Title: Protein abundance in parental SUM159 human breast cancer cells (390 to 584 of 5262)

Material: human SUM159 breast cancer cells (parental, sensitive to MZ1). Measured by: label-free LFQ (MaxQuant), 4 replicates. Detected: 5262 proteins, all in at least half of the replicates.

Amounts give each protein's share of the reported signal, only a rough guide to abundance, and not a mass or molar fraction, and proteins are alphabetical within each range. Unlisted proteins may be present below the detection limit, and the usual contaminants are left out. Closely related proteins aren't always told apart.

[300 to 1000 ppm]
gene	description
ACAT1	Acetyl-CoA acetyltransferase, mitochondrial
ACO1	Cytoplasmic aconitate hydratase
ACO2	Aconitate hydratase, mitochondrial
ACTB	Actin, cytoplasmic 1
ADH5	Alcohol dehydrogenase class-3
AIMP1	Aminoacyl tRNA synthase complex-interacting multifunctional protein 1
ALDOC	Fructose-bisphosphate aldolase C
ANP32A	Acidic leucine-rich nuclear phosphoprotein 32 family member A
ANXA11	Annexin A11
AP2A1	AP-2 complex subunit alpha-1
AP2B1	AP-2 complex subunit beta
APEX1	DNA repair nuclease/redox regulator APEX1
APMAP	Adipocyte plasma membrane-associated protein
APRT	Adenine phosphoribosyltransferase
ARCN1	Coatomer subunit delta
ARF4	ADP-ribosylation factor 4
ARPC1B	Actin-related protein 2/3 complex subunit 1B
ASPH	Aspartyl/asparaginyl beta-hydroxylase
ATP5F1C	ATP synthase F(1) complex subunit gamma, mitochondrial
BSG	Basigin
BTF3	Transcription factor BTF3
BZW1	eIF5-mimic protein 2
BZW2	eIF5-mimic protein 1
CACYBP	Calcyclin-binding protein
CALD1	Caldesmon
CAPN1	Calpain-1 catalytic subunit
CAPN2	Calpain-2 catalytic subunit
CAPRIN1	Caprin-1
CAPZA1	F-actin-capping protein subunit alpha-1
CARS1	Cysteine--tRNA ligase, cytoplasmic
CBX3	Chromobox protein homolog 3
CCAR2	Cell cycle and apoptosis regulator protein 2
CKAP5	Cytoskeleton-associated protein 5
CLIC4	Chloride intracellular channel protein 4
COLGALT1	Procollagen galactosyltransferase 1
CORO1C	Coronin-1C
COX5A	Cytochrome c oxidase subunit 5A, mitochondrial
CSDE1	Cold shock domain-containing protein E1
CSRP1	Cysteine and glycine-rich protein 1
CSTB	Cystatin-B
CTNNA1	Catenin alpha-1
CTTN	Src substrate cortactin
CYCS	Cytochrome c
DCTN2	Dynactin subunit 2
DDX17	Probable ATP-dependent RNA helicase DDX17
DHX15	ATP-dependent RNA helicase DHX15
DSTN	Destrin
EFTUD2	116 kDa U5 small nuclear ribonucleoprotein component
EHD2	EH domain-containing protein 2
EHD4	EH domain-containing protein 4
EIF2A	Eukaryotic translation initiation factor 2A
EIF2S2	Eukaryotic translation initiation factor 2 subunit 2
EIF3E	Eukaryotic translation initiation factor 3 subunit E
EIF3F	Eukaryotic translation initiation factor 3 subunit F
EIF3G	Eukaryotic translation initiation factor 3 subunit G
EIF3I	Eukaryotic translation initiation factor 3 subunit I
EIF4B	Eukaryotic translation initiation factor 4B
EIF4H	Eukaryotic translation initiation factor 4H
EIF6	Eukaryotic translation initiation factor 6
ELAVL1	ELAV-like protein 1
EPHX1	Epoxide hydrolase 1
ERO1A	ERO1-like protein alpha
ERP29	Endoplasmic reticulum resident protein 29
ETF1	Eukaryotic peptide chain release factor subunit 1
ETFA	Electron transfer flavoprotein subunit alpha, mitochondrial
ETFB	Electron transfer flavoprotein subunit beta
FAU	Ubiquitin-like FUBI-ribosomal protein eS30 fusion protein
FEN1	Flap endonuclease 1
FKBP1A	Peptidyl-prolyl cis-trans isomerase FKBP1A
FUBP1	Far upstream element-binding protein 1
G3BP1	Ras GTPase-activating protein-binding protein 1
GBE1	1,4-alpha-glucan-branching enzyme
GFPT1	Glutamine--fructose-6-phosphate aminotransferase [isomerizing] 1
GLO1	Lactoylglutathione lyase
GLRX3	Glutaredoxin-3
GOT1	Aspartate aminotransferase, cytoplasmic
GSTO1	Glutathione S-transferase omega-1
H1-2	Histone H1.2
H2AZ2/H2AZ1	Histone H2A.V
HADHB	Trifunctional enzyme subunit beta, mitochondrial
HINT1	Adenosine 5'-monophosphoramidase HINT1
HNRNPDL	Heterogeneous nuclear ribonucleoprotein D-like
HNRNPH3	Heterogeneous nuclear ribonucleoprotein H3
HNRNPUL2	Heterogeneous nuclear ribonucleoprotein U-like protein 2
HSD17B10	3-hydroxyacyl-CoA dehydrogenase type-2
HSD17B4	Peroxisomal multifunctional enzyme type 2
HUWE1	E3 ubiquitin-protein ligase HUWE1
IFI16	Gamma-interferon-inducible protein 16
IMMT	MICOS complex subunit MIC60
IPO5	Importin-5
ITGA2	Integrin alpha-2
KHDRBS1	KH domain-containing, RNA-binding, signal transduction-associated protein 1
KTN1	Kinectin
LGALS3	Galectin-3
LMAN1	Protein ERGIC-53
LONP1	Lon protease homolog, mitochondrial
MACF1	Microtubule-actin cross-linking factor 1, isoforms 1/2/3/4/5
MAPRE1	Microtubule-associated protein RP/EB family member 1
MARCKS	Myristoylated alanine-rich C-kinase substrate
MARS1	Methionine--tRNA ligase, cytoplasmic
MAT2A	S-adenosylmethionine synthase isoform type-2
MCM3	DNA replication licensing factor MCM3
MCM7	DNA replication licensing factor MCM7
MTHFD2	Bifunctional methylenetetrahydrofolate dehydrogenase/cyclohydrolase, mitochondrial
MYDGF	Myeloid-derived growth factor
NAA15	N-alpha-acetyltransferase 15, NatA auxiliary subunit
NARS1	Asparagine--tRNA ligase, cytoplasmic
NASP	Nuclear autoantigenic sperm protein
NFKB2	Nuclear factor NF-kappa-B p100 subunit
NIBAN2	Protein Niban 2
NNT	NAD(P) transhydrogenase, mitochondrial
NOP56	Nucleolar protein 56
NSUN2	RNA cytosine C(5)-methyltransferase NSUN2
NUDC	Nuclear migration protein nudC
OLA1	Obg-like ATPase 1
PCBP2	Poly(rC)-binding protein 2
PCMT1	Protein-L-isoaspartate(D-aspartate) O-methyltransferase
PCNA	Proliferating cell nuclear antigen
PDCD5	Programmed cell death protein 5
PGM1	Phosphoglucomutase-1
PHGDH	D-3-phosphoglycerate dehydrogenase
PLOD1	Procollagen-lysine,2-oxoglutarate 5-dioxygenase 1
PNP	Purine nucleoside phosphorylase
PPP1R10	Serine/threonine-protein phosphatase 1 regulatory subunit 10
PRMT5	Protein arginine N-methyltransferase 5
PRPF19	Pre-mRNA-processing factor 19
PSAP	Prosaposin
PSAT1	Phosphoserine aminotransferase
PSMA2	Proteasome subunit alpha type-2
PSMA3	Proteasome subunit alpha type-3
PSMB1	Proteasome subunit beta type-1
PSMC3	26S proteasome regulatory subunit 6A
PSMC4	26S proteasome regulatory subunit 6B
PSMC6	26S proteasome regulatory subunit 10B
PSMD1	26S proteasome non-ATPase regulatory subunit 1
PSMD12	26S proteasome non-ATPase regulatory subunit 12
PSMD6	26S proteasome non-ATPase regulatory subunit 6
PSME2	Proteasome activator complex subunit 2
RAB11B/RAB11A	Ras-related protein Rab-11B
RANBP1	Ran-specific GTPase-activating protein
RNH1	Ribonuclease inhibitor
RNPEP	Aminopeptidase B
RPL10	Large ribosomal subunit protein uL16
RPL18A	Large ribosomal subunit protein eL20
RPL28	Large ribosomal subunit protein eL28
RPL29	Large ribosomal subunit protein eL29
RPL38	Large ribosomal subunit protein eL38
RPS10/RPS10P5	Small ribosomal subunit protein eS10
RPS17	Small ribosomal subunit protein eS17
RPS21	Small ribosomal subunit protein eS21
RPS24	Small ribosomal subunit protein eS24
RTN4	Reticulon-4
S100A4	Protein S100-A4
SEC31A	Protein transport protein Sec31A
SEPTIN7	Septin-7
SF3A1	Splicing factor 3A subunit 1
SF3B2	Splicing factor 3B subunit 2
SH3KBP1	SH3 domain-containing kinase-binding protein 1
SMC2	Structural maintenance of chromosomes protein 2
SMC3	Structural maintenance of chromosomes protein 3
SNRNP70	U1 small nuclear ribonucleoprotein 70 kDa
SNRPD2	Small nuclear ribonucleoprotein Sm D2
SQOR	Sulfide:quinone oxidoreductase, mitochondrial
SRM	Spermidine synthase
SRRM2	Serine/arginine repetitive matrix protein 2
SRSF2	Serine/arginine-rich splicing factor 2
SRSF7	Serine/arginine-rich splicing factor 7
SSBP1	Single-stranded DNA-binding protein, mitochondrial
SSR4	Translocon-associated protein subunit delta
SSRP1	FACT complex subunit SSRP1
STAT1	Signal transducer and activator of transcription 1-alpha/beta
TBCA	Tubulin-specific chaperone A
TOP1	DNA topoisomerase 1
TPM3	Tropomyosin alpha-3 chain
TPR	Nucleoprotein TPR
TRAP1	Heat shock protein 75 kDa, mitochondrial
TUBB3	Tubulin beta-3 chain
TXNL1	Thioredoxin-like protein 1
U2AF2	Splicing factor U2AF 65 kDa subunit
UBA6	Ubiquitin-like modifier-activating enzyme 6
UBE2N/UBE2NL	Ubiquitin-conjugating enzyme E2 N
UBR4	E3 ubiquitin-protein ligase UBR4
UFM1	Ubiquitin-fold modifier 1
UPF1	Regulator of nonsense transcripts 1
UQCRC1	Cytochrome b-c1 complex subunit 1, mitochondrial
UQCRC2	Cytochrome b-c1 complex subunit 2, mitochondrial
USO1	General vesicular transport factor p115
USP14	Ubiquitin carboxyl-terminal hydrolase 14
USP9X	Ubiquitin carboxyl-terminal hydrolase 9X
VDAC3	Non-selective voltage-gated ion channel VDAC3
VPS35	Vacuolar protein sorting-associated protein 35
WARS1	Tryptophan--tRNA ligase, cytoplasmic
YBX1	Y-box-binding protein 1
YWHAH	14-3-3 protein eta
ZYX	Zyxin